OCRL – Uncharacterized protein in Bos taurus [F1MBY5]

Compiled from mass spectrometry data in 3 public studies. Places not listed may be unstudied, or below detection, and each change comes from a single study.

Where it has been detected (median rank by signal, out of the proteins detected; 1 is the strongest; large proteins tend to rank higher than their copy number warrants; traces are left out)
* anterior pituitary  rank 1500 of 3800 (1 study)
* testis  rank 1900 of 4400 (1 study)
* arcuate nucleus  rank 1900 of 4300 (1 study)